# Protein changes in mouse Hoxb8-derived macrophages 24 h after poly(I:C) [1-238 of 714]

Macrophages differentiated with M-CSF from mouse Hoxb8 progenitors were exposed to 10 µg/ml poly(I:C) for 24 h and compared with untreated cells. Poly(I:C) mimics viral double-stranded RNA and is sensed by endosomal TLR3 and the cytosolic helicases RIG-I and MDA5, which leads to strong type I interferon production.

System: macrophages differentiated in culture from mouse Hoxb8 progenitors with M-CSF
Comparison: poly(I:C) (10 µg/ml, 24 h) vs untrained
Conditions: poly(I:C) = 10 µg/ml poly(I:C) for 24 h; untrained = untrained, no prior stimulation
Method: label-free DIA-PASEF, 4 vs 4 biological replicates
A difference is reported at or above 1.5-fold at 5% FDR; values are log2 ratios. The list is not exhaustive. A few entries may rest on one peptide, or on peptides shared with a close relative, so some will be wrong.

Of 5367 proteins compared, 440 were higher and 274 lower in “poly(I:C)” than in “untrained”.

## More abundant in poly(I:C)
Guanylate-binding protein 2 (Gbp2) [Q9Z0E6]: +6.7, 4/4 agree, q=4e-09; Interferon-induced protein with tetratricopeptide repeats 2 (Ifit2) [Q64112]: +6.6, 4/4 agree, q=4e-08; Antiviral innate immune response effector IFIT1 (Ifit1) [Q64282]: +6.4, 4/4 agree, q=8e-08; Interferon-induced protein with tetratricopeptide repeats 3 (Ifit3) [Q64345]: +6.3, 4/4 agree, q=3e-06; UMP-CMP kinase 2, mitochondrial (Cmpk2) [Q3U5Q7]: +6.1, 4/4 agree, q=2e-09; S-adenosylmethionine-dependent nucleotide dehydratase RSAD2 (Rsad2) [Q8CBB9]: +5.4, 4/4 agree, q=0.003; Ubiquitin-like protein ISG15 (Isg15) [Q64339]: +5.2, 4/4 agree, q=2e-08; Pyrin and HIN domain-containing protein 1 (Pyhin1) [Q8BV49]: +5.0, 4/4 agree, q=5e-08.
Ubl carboxyl-terminal hydrolase 18 (Usp18) [Q9WTV6]: +4.8, 4/4 agree, q=7e-06; Cis-aconitate decarboxylase (Acod1) [P54987]: +4.8, 4/4 agree, q=0.01; Intercellular adhesion molecule 1 (Icam1) [P13597]: +4.5, 4/4 agree, q=4e-08; Cystatin-F (Cst7) [O89098]: +4.4, 4/4 agree, q=6e-06; Z-DNA-binding protein 1 (Zbp1) [Q9QY24]: +4.4, 4/4 agree, q=3e-06; C-type lectin domain family 4 member E (Clec4e) [Q9R0Q8]: +4.3, 4/4 agree, q=5e-07; T-lymphocyte activation antigen CD86 (Cd86) [P42082]: +4.1, 4/4 agree, q=2e-07; Sp140: +4.1, 4/4 agree, q=2e-08.
Normal mucosa of esophagus-specific gene 1 protein (Nmes1) [Q810Q5]: +4.0, 4/4 agree, q=0.0003; MARCKS-related protein (Marcksl1) [P28667]: +4.0, 4/4 agree, q=3e-08; Guanylate-binding protein 6 (Gbp6) [A0A0G2JDV3]: +3.9, 4/4 agree, q=8e-07; Immunity-related GTPase family M protein 3 (Igtp) [Q9DCE9]: +3.7, 4/4 agree, q=3e-08; Bone marrow stromal antigen 2 (Bst2) [Q8R2Q8]: +3.7, 4/4 agree, q=6e-08; Guanylate-binding protein 4 (Gbp4) [A4UUI3]: +3.7, 4/4 agree, q=0.008; Uridine phosphorylase 1 (Upp1) [P52624]: +3.6, 4/4 agree, q=3e-05; PHD finger protein 11 (Phf11) [A6H5X4]: +3.6, 4/4 agree, q=0.002.
Interferon-induced helicase C domain-containing protein 1 (Ifih1) [Q8R5F7]: +3.6, 4/4 agree, q=3e-08; GTP cyclohydrolase 1 (Gch1) [Q05915]: +3.6, 4/4 agree, q=2e-05; Lymphocyte antigen 6E (Ly6e) [Q64253]: +3.5, 4/4 agree, q=1e-05; Immunity-related GTPase family M protein 2 (Irgm2) [A0A140LIF8]: +3.4, 4/4 agree, q=5e-07; Tripartite motif-containing protein 30A (Trim30a) [P15533]: +3.4, 4/4 agree, q=2e-06; Fatty acid-binding protein, heart (Fabp3) [P11404]: +3.2, 4/4 agree, q=0.0003; Bis(5'-adenosyl)-triphosphatase enpp4 (Enpp4) [Q8BTJ4]: +3.2, 4/4 agree, q=0.0006; Programmed cell death 1 ligand 1 (Cd274) [Q9EP73]: +3.2, 4/4 agree, q=8e-06.
Mnda: +3.2, 4/4 agree, q=8e-07; Three-prime repair exonuclease 1 (Trex1) [Q91XB0]: +3.1, 4/4 agree, q=3e-07; Antigen peptide transporter 1 (Tap1) [P21958]: +3.1, 4/4 agree, q=1e-05; Sp110 nuclear body protein (Sp110) [Q8BVK9]: +3.1, 4/4 agree, q=8e-08; Gm4951: +3.0, 4/4 agree, q=5e-06; Ifi47: +3.0, 4/4 agree, q=4e-08; XIAP-associated factor 1 (Xaf1) [Q5NBU8]: +2.9, 4/4 agree, q=4e-06; Antigen peptide transporter 2 (Tap2) [P36371]: +2.9, 4/4 agree, q=2e-07.
Cytosolic 5'-nucleotidase 3A (Nt5c3a) [Q9D020]: +2.9, 4/4 agree, q=2e-07; H2-K1: +2.9, 4/4 agree, q=5e-06; Torsin-3A (Tor3a) [Q9ER38]: +2.9, 4/4 agree, q=4e-06; Schlafen family member 5 (Slfn5) [Q8CBA2]: +2.9, 4/4 agree, q=3e-06; Guanylate-binding protein 7 (Gbp7) [Q91Z40]: +2.9, 4/4 agree, q=4e-08; 2'-5'-oligoadenylate synthase-like protein 2 (Oasl2) [Q9Z2F2]: +2.9, 4/4 agree, q=0.009; C-C motif chemokine 12 (Ccl12) [Q62401]: +2.8, 4/4 agree, q=1e-05; SLAM family member 7 (Slamf7) [Q8BHK6]: +2.8, 4/4 agree, q=6e-05.
Ddx58: +2.7, 4/4 agree, q=4e-08; TRAF-type zinc finger domain-containing protein 1 (Trafd1) [Q3UDK1]: +2.7, 4/4 agree, q=7e-07; Tumor necrosis factor receptor superfamily member 6 (Fas) [P25446]: +2.6, 4/4 agree, q=7e-05; 2'-5'-oligoadenylate synthase 2 (Oas2) [E9Q9A9]: +2.6, 4/4 agree, q=3e-06; Transcription factor JunB (Junb) [P09450]: +2.6, 4/4 agree, q=1e-06; Toll-like receptor 3 (Tlr3) [Q99MB1]: +2.6, 4/4 agree, q=2e-07; C-C motif chemokine 4 (Ccl4) [P14097]: +2.6, 4/4 agree, q=5e-05; Nuclear autoantigen Sp-100 (Sp100) [O35892]: +2.5, 4/4 agree, q=3e-07.
Prolactin-7C1 (Prl7c1) [Q9CRB5]: +2.4, 4/4 agree, q=0.002; Tapasin (Tapbp) [Q9R233]: +2.4, 4/4 agree, q=1e-05; E3 ubiquitin-protein ligase DTX3L (Dtx3l) [Q3UIR3]: +2.4, 4/4 agree, q=8e-08; Caspase-4 (Casp4) [P70343]: +2.4, 4/4 agree, q=0.03; H-2 class I histocompatibility antigen, D-37 alpha chain (H2-T23) [P06339]: +2.4, 4/4 agree, q=0.0002; Immunity-related GTPase family M protein 1 (Irgm1) [Q60766]: +2.3, 4/4 agree, q=1e-06; 2'-5'-oligoadenylate synthase 3 (Oas3) [Q8VI93]: +2.3, 4/4 agree, q=3e-06; Protein mono-ADP-ribosyltransferase PARP9 (Parp9) [Q8CAS9]: +2.3, 4/4 agree, q=5e-07.
Microtubule-associated tumor suppressor 1 homolog (Mtus1) [Q5HZI1]: +2.3, 4/4 agree, q=0.0009; 1600014C10Rik: +2.3, 4/4 agree, q=3e-06; H2-D1: +2.2, 4/4 agree, q=5e-07; Protein mono-ADP-ribosyltransferase PARP14 (Parp14) [Q2EMV9]: +2.2, 4/4 agree, q=5e-07; Signal transducer and activator of transcription 2 (Stat2) [Q9WVL2]: +2.2, 4/4 agree, q=1e-06; Long-chain-fatty-acid--CoA ligase 1 (Acsl1) [P41216]: +2.2, 4/4 agree, q=5e-07; Signal transducer and activator of transcription 1 (Stat1) [P42225]: +2.2, 4/4 agree, q=2e-07; Putative helicase MOV-10 (Mov10) [P23249]: +2.1, 4/4 agree, q=2e-06.
Ubiquitin/ISG15-conjugating enzyme E2 L6 (Ube2l6) [Q9QZU9]: +2.1, 4/4 agree, q=6e-05; Interferon-induced 35 kDa protein homolog (Ifi35) [Q9D8C4]: +2.1, 4/4 agree, q=3e-05; DNA dC->dU-editing enzyme APOBEC-3 (Apobec3) [Q99J72]: +2.1, 4/4 agree, q=0.0002; High affinity immunoglobulin gamma Fc receptor I (Fcgr1) [P26151]: +2.1, 4/4 agree, q=7e-06; Death domain-associated protein 6 (Daxx) [O35613]: +2.1, 4/4 agree, q=2e-05; Interferon-induced very large GTPase 1 (Gvin1) [Q80SU7]: +2.0, 4/4 agree, q=2e-07; Interferon-induced transmembrane protein 3 (Ifitm3) [Q9CQW9]: +2.0, 4/4 agree, q=0.001; Purine nucleoside phosphorylase (Pnp) [P23492]: +2.0, 4/4 agree, q=3e-05.
Inositol 1,4,5-trisphosphate-gated calcium channel ITPR1 (Itpr1) [P11881]: +2.0, 4/4 agree, q=0.001; Protein PML (Pml) [Q60953]: +2.0, 4/4 agree, q=7e-06; Toll-like receptor 2 (Tlr2) [Q9QUN7]: +2.0, 4/4 agree, q=0.0006; E3 ubiquitin-protein ligase RNF213 (Rnf213) [E9Q555]: +1.9, 4/4 agree, q=5e-07; Interleukin-1 receptor antagonist protein (Il1rn) [P25085]: +1.9, 4/4 agree, q=1e-05; Galectin-3-binding protein (Lgals3bp) [Q07797]: +1.9, 4/4 agree, q=2e-07; ATP-dependent RNA helicase DHX58 (Dhx58) [Q99J87]: +1.9, 4/4 agree, q=1e-06; CD302 antigen (Cd302) [Q9DCG2]: +1.9, 4/4 agree, q=6e-05.
Carbonic anhydrase 13 (Ca13) [Q9D6N1]: +1.9, 4/4 agree, q=4e-06; Epithelial-stromal interaction protein 1 (Epsti1) [Q8VDI1]: +1.9, 4/4 agree, q=0.003; N-myc-interactor (Nmi) [O35309]: +1.9, 4/4 agree, q=2e-05; Ras GTPase-activating protein 4 (Rasa4) [Q6PFQ7]: +1.9, 4/4 agree, q=2e-07; Integrin alpha-L (Itgal) [P24063]: +1.9, 3/3 agree, q=0.005.

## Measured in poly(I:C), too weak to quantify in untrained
Interferon-stimulated gene 20 kDa protein (Isg20) [Q9JL16]: 4/4 replicates; Tumor necrosis factor receptor superfamily member 5 (Cd40) [P27512]: 4/4 replicates; Ms4a4c: 4/4 replicates; C-X-C motif chemokine 10 (Cxcl10) [P17515]: 4/4 replicates; Ifit3b: 4/4 replicates; 2'-5'-oligoadenylate synthase-like protein 1 (Oasl1) [Q8VI94]: 4/4 replicates; Chloride intracellular channel protein 5 (Clic5) [Q8BXK9]: 4/4 replicates; Schlafen family member 1 (Slfn1) [Q9Z0I7]: 4/4 replicates; Interleukin-18-binding protein (Il18bp) [Q9Z0M9]: 4/4 replicates; Interleukin-15 receptor subunit alpha (Il15ra) [Q60819]: 4/4 replicates; Endothelial lipase (Lipg) [Q9WVG5]: 4/4 replicates; RILP-like protein 1 (Rilpl1) [Q9JJC6]: 4/4 replicates; Membrane-spanning 4-domains subfamily A member 6B (Ms4a6b) [Q99N09]: 4/4 replicates; Calponin-3 (Cnn3) [Q9DAW9]: 4/4 replicates.
H2-Q4: 4/4 replicates; Slfn4: 4/4 replicates; POU domain, class 3, transcription factor 1 (Pou3f1) [P21952]: 4/4 replicates; Interferon-induced protein 44 (Ifi44) [Q8BV66]: 4/4 replicates; Terminal nucleotidyltransferase 5A (Tent5a) [D3Z5S8]: 4/4 replicates; Tumor necrosis factor ligand superfamily member 10 (Tnfsf10) [P50592]: 4/4 replicates; Phospholipase A and acyltransferase 3 (Plaat3) [Q8R3U1]: 4/4 replicates; Collagenase 3 (Mmp13) [P33435]: 4/4 replicates; H2-M2: 4/4 replicates; Interferon-gamma-inducible GTPase Ifgga4 protein (F830016B08Rik): 4/4 replicates; Solute carrier family 15 member 3 (Slc15a3) [Q8BPX9]: 4/4 replicates; Trim30d: 4/4 replicates; Fibroleukin (Fgl2) [P12804]: 4/4 replicates; C-X-C motif chemokine 2 (Cxcl2) [P10889]: 4/4 replicates.
Membrane-spanning 4-domains subfamily A member 6C (Ms4a6c) [Q99N08]: 4/4 replicates; Interleukin-1 alpha (Il1a) [P01582]: 4/4 replicates; Prostaglandin G/H synthase 2 (Ptgs2) [Q05769]: 4/4 replicates; E3 ubiquitin-protein ligase RNF34 (Rnf34) [Q99KR6]: 4/4 replicates; SLAM family member 9 (Slamf9) [Q9D780]: 4/4 replicates; Schlafen family member 8 (Slfn8) [B1ARD8]: 4/4 replicates.

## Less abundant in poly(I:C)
Ribonuclease 4 (Rnase4) [Q9JJH1]: -3.1, 3/3 agree, q=4e-06; Importin subunit alpha-1 (Kpna2) [P52293]: -3.0, 4/4 agree, q=1e-05; Tissue factor pathway inhibitor (Tfpi) [O54819]: -2.8, 2/2 agree, q=0.004; Neuropilin-1 (Nrp1) [P97333]: -2.8, 3/3 agree, q=4e-06; C5a anaphylatoxin chemotactic receptor 1 (C5ar1) [P30993]: -2.6, 4/4 agree, q=2e-07; Complement component C1q receptor (Cd93) [O89103]: -2.3, 4/4 agree, q=4e-05; F-box/WD repeat-containing protein 10 (Fbxw10) [Q5SUS0]: -2.3, 3/3 agree, q=0.01; Short-chain dehydrogenase/reductase 3 (Dhrs3) [O88876]: -2.1, 4/4 agree, q=0.0001; Proliferation marker protein Ki-67 (Mki67) [E9PVX6]: -2.0, 4/4 agree, q=5e-06; Friend leukemia integration 1 transcription factor (Fli1) [P26323]: -2.0, 2/2 agree, q=0.009; 45 kDa calcium-binding protein (Sdf4) [Q61112]: -2.0, 4/4 agree, q=4e-06; Transcription factor Jun (Jun) [P05627]: -1.9, 4/4 agree, q=8e-05; V-type immunoglobulin domain-containing suppressor of T-cell activation (Vsir) [Q9D659]: -1.9, 4/4 agree, q=5e-05; StAR-related lipid transfer protein 4 (Stard4) [Q99JV5]: -1.8, 2/2 agree, q=0.01; Non-histone chromosomal protein HMG-17 (Hmgn2) [P09602]: -1.8, 4/4 agree, q=0.01; Lanosterol 14-alpha demethylase (Cyp51a1) [Q8K0C4]: -1.8, 4/4 agree, q=5e-05; Lipoprotein lipase (Lpl) [P11152]: -1.7, 4/4 agree, q=6e-05; Tensin-1 (Tns1) [E9Q0S6]: -1.6, 2/2 agree, q=0.01; Survival motor neuron protein (Smn1) [P97801]: -1.6, 4/4 agree, q=0.006; Cell division cycle-associated 7-like protein (Cdca7l) [Q922M5]: -1.6, 2/2 agree, q=0.03; Centrosomal protein of 55 kDa (Cep55) [Q8BT07]: -1.6, 4/4 agree, q=0.009.
Influenza virus NS1A-binding protein homolog (Ivns1abp) [Q920Q8]: -1.5, 2/2 agree, q=0.03; Dimethyladenosine transferase (Dimt1) [Q9D0D4]: -1.5, 3/3 agree, q=0.0001; Disintegrin and metalloproteinase domain-containing protein 8 (Adam8) [Q05910]: -1.5, 3/3 agree, q=0.0002; Macrophage colony-stimulating factor 1 receptor (Csf1r) [P09581]: -1.5, 4/4 agree, q=7e-06; Phosphorylase b kinase regulatory subunit alpha, liver isoform (Phka2) [Q8BWJ3]: -1.5, 3/3 agree, q=0.001; Myocyte-specific enhancer factor 2A (Mef2a) [Q60929]: -1.5, 2/2 agree, q=0.03; Ribosome production factor 1 (Rpf1) [Q7TND5]: -1.4, 3/3 agree, q=0.0004; Proliferating cell nuclear antigen (Pcna) [P17918]: -1.4, 4/4 agree, q=2e-06; Thymosin beta-4 (Tmsb4x) [P20065]: -1.4, 4/4 agree, q=0.02; Disks large-associated protein 5 (Dlgap5) [Q8K4R9]: -1.4, 3/3 agree, q=0.003; Kinesin-like protein KIF15 (Kif15) [Q6P9L6]: -1.4, 3/3 agree, q=0.03; G1/S-specific cyclin-D1 (Ccnd1) [P25322]: -1.4, 4/4 agree, q=0.0005; Delta(24)-sterol reductase (Dhcr24) [Q8VCH6]: -1.4, 4/4 agree, q=0.002; 3 beta-hydroxysteroid dehydrogenase type 7 (Hsd3b7) [Q9EQC1]: -1.4, 2/2 agree, q=0.02; Ribosome production factor 2 homolog (Rpf2) [Q9JJ80]: -1.4, 4/4 agree, q=0.001; Microtubule nucleation factor SSNA1 (Ssna1) [Q9JJ94]: -1.3, 3/3 agree, q=0.02; Bms1: -1.3, 4/4 agree, q=0.0004; Metallothionein-1 (Mt1) [P02802]: -1.3, 4/4 agree, q=0.0001; Condensin-2 complex subunit D3 (Ncapd3) [Q6ZQK0]: -1.3, 2/2 agree, q=0.03; Arrestin-C (Arr3) [Q9EQP6]: -1.3, 2/2 agree, q=0.02; Thioredoxin-interacting protein (Txnip) [Q8BG60]: -1.3, 4/4 agree, q=0.001.
Ribonucleoside-diphosphate reductase large subunit (Rrm1) [P07742]: -1.3, 4/4 agree, q=0.0002; Heme oxygenase 1 (Hmox1) [P14901]: -1.3, 4/4 agree, q=0.0008; Nucleolar protein 6 (Nol6) [Q8R5K4]: -1.3, 2/2 agree, q=0.01; Small subunit processome component 20 homolog (Utp20) [Q5XG71]: -1.3, 4/4 agree, q=0.0005; Caveolin-2 (Cav2) [Q9WVC3]: -1.3, 3/3 agree, q=0.003; Ribosomal L1 domain-containing protein 1 (Rsl1d1) [Q8BVY0]: -1.3, 4/4 agree, q=7e-05; Centrin-3 (Cetn3) [O35648]: -1.3, 4/4 agree, q=0.003; Probable ATP-dependent RNA helicase DDX52 (Ddx52) [Q8K301]: -1.3, 4/4 agree, q=0.02; Centrosomal protein of 63 kDa (Cep63) [Q3UPP8]: -1.2, 2/2 agree, q=0.02; Lymphokine-activated killer T-cell-originated protein kinase (Pbk) [Q9JJ78]: -1.2, 2/2 agree, q=0.008; ATPase family AAA domain-containing protein 2 (Atad2) [Q8CDM1]: -1.2, 4/4 agree, q=0.0008; Transcription factor Maf (Maf) [P54843]: -1.2, 4/4 agree, q=0.008; Ribosomal RNA-processing protein 7 homolog A (Rrp7a) [Q9D1C9]: -1.2, 4/4 agree, q=0.0004; Anthrax toxin receptor 2 (Antxr2) [Q6DFX2]: -1.2, 4/4 agree, q=0.0003; Probable ATP-dependent RNA helicase DDX27 (Ddx27) [Q921N6]: -1.2, 4/4 agree, q=0.0001; Macrophage metalloelastase (Mmp12) [P34960]: -1.2, 4/4 agree, q=0.0003; Glutamine synthetase (Glul) [P15105]: -1.2, 4/4 agree, q=0.0008; Ribosome biogenesis protein NSA2 homolog (Nsa2) [Q9CR47]: -1.2, 4/4 agree, q=0.002; RNA-binding protein NOB1 (Nob1) [Q8BW10]: -1.2, 4/4 agree, q=0.002; DNA ligase 1 (Lig1) [P37913]: -1.2, 4/4 agree, q=0.01; 28S rRNA (cytosine-C(5))-methyltransferase (Nop2) [Q922K7]: -1.2, 4/4 agree, q=0.0001.
Pescadillo homolog (Pes1) [Q9EQ61]: -1.1, 4/4 agree, q=0.005; Cyclin-dependent kinase 4 (Cdk4) [P30285]: -1.1, 2/2 agree, q=0.02; Legumain (Lgmn) [O89017]: -1.1, 4/4 agree, q=6e-05; MKI67 FHA domain-interacting nucleolar phosphoprotein (Nifk) [Q91VE6]: -1.1, 4/4 agree, q=0.002; Runt-related transcription factor 1 (Runx1) [Q03347]: -1.1, 3/3 agree, q=0.03; pre-rRNA 2'-O-ribose RNA methyltransferase FTSJ3 (Ftsj3) [Q9DBE9]: -1.1, 4/4 agree, q=0.0002; Dhx37: -1.1, 4/4 agree, q=0.004; Protein HIRA (Hira) [Q61666]: -1.1, 4/4 agree, q=0.001; Properdin (Cfp) [P11680]: -1.1, 4/4 agree, q=0.02; Alpha-ketoglutarate-dependent dioxygenase FTO (Fto) [Q8BGW1]: -1.1, 4/4 agree, q=0.002; Something about silencing protein 10 (Utp3) [Q9JI13]: -1.1, 4/4 agree, q=0.0004; DNA-directed RNA polymerases I, II, and III subunit RPABC4 (Polr2k) [Q63871]: -1.1, 4/4 agree, q=0.03; Large ribosomal subunit protein uL30-like 1 (Rpl7l1) [Q9D8M4]: -1.1, 4/4 agree, q=0.0002; Alpha-1,6-mannosylglycoprotein 6-beta-N-acetylglucosaminyltransferase A (Mgat5) [Q8R4G6]: -1.1, 4/4 agree, q=0.0008; U3 small nucleolar RNA-associated protein 14 homolog A (Utp14a) [Q640M1]: -1.1, 4/4 agree, q=0.0001; Threonylcarbamoyladenosine tRNA methylthiotransferase (Cdkal1) [Q91WE6]: -1.1, 3/3 agree, q=0.008; Pumilio homolog 3 (Pum3) [Q8BKS9]: -1.1, 4/4 agree, q=0.0008; Deoxyribonuclease-1-like 1 (Dnase1l1) [Q9D7J6]: -1.1, 4/4 agree, q=0.005; DNA (cytosine-5)-methyltransferase 1 (Dnmt1) [P13864]: -1.0, 4/4 agree, q=8e-05; Bromodomain-containing protein 1 (Brd1) [G5E8P1]: -1.0, 4/4 agree, q=0.004; Protein RRP5 homolog (Pdcd11) [Q6NS46]: -1.0, 4/4 agree, q=0.005.
FYVE, RhoGEF and PH domain-containing protein 3 (Fgd3) [O88842]: -1.0, 3/3 agree, q=0.007; GTPase Era, mitochondrial (Eral1) [Q9CZU4]: -1.0, 2/2 agree, q=0.03; Amyloid beta precursor like protein 2 (Aplp2) [Q06335]: -1.0, 4/4 agree, q=0.0005; Probable RNA-binding protein 19 (Rbm19) [Q8R3C6]: -1.0, 4/4 agree, q=0.0004; Unconventional myosin-VIIa (Myo7a) [P97479]: -1.0, 3/3 agree, q=0.02; Probable ATP-dependent RNA helicase DDX56 (Ddx56) [Q9D0R4]: -1.0, 3/3 agree, q=0.01; Carboxypeptidase D (Cpd) [O89001]: -1.0, 4/4 agree, q=0.0002; Regulator of G-protein signaling 18 (Rgs18) [Q99PG4]: -1.0, 4/4 agree, q=0.02; RNA-binding protein 28 (Rbm28) [Q8CGC6]: -1.0, 4/4 agree, q=0.0004.

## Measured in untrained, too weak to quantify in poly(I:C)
18S rRNA (guanine-N(7))-methyltransferase (Bud23) [Q9CY21]: 4/4 replicates; Ubiquitin-conjugating enzyme E2 C (Ube2c) [Q9D1C1]: 4/4 replicates; E3 ubiquitin-protein ligase UHRF1 (Uhrf1) [Q8VDF2]: 4/4 replicates; Thymidine kinase, cytosolic (Tk1) [P04184]: 4/4 replicates; Rac GTPase-activating protein 1 (Racgap1) [Q9WVM1]: 4/4 replicates; Elongator complex protein 3 (Elp3) [Q9CZX0]: 4/4 replicates; Borealin (Cdca8) [Q8BHX3]: 4/4 replicates; Kinetochore protein Nuf2 (Nuf2) [Q99P69]: 4/4 replicates; PCNA-associated factor (Pclaf) [Q9CQX4]: 4/4 replicates; Chromatin assembly factor 1 subunit A (Chaf1a) [Q9QWF0]: 4/4 replicates; Anillin (Anln) [Q8K298]: 4/4 replicates; Centrin-2 (Cetn2) [Q9R1K9]: 4/4 replicates; G2/mitotic-specific cyclin-B1 (Ccnb1) [P24860]: 4/4 replicates; Neuronal cell adhesion molecule (Nrcam) [Q810U4]: 4/4 replicates; Kinesin-like protein KIF2C (Kif2c) [Q922S8]: 4/4 replicates; Transforming acidic coiled-coil-containing protein 3 (Tacc3) [Q9JJ11]: 4/4 replicates; 5-taurinomethyluridine-[tRNA] synthase subunit MTO1, mitochondrial (Mto1) [Q923Z3]: 4/4 replicates; Coiled-coil domain-containing protein 167 (Ccdc167) [Q9D162]: 4/4 replicates.

Interferon-stimulated proteins dominate the increases: IFIT1–3, ISG15, RSAD2, USP18, GBPs and STAT1, with CXCL10, CD40 and COX-2 (Ptgs2) detected only in treated cells. TLR7 itself rises only modestly. Proliferation-associated proteins decline, and UHRF1, mitotic factors such as NUF2, borealin and anillin, and thymidine kinase are not detected after treatment, consistent with interferon-associated growth arrest.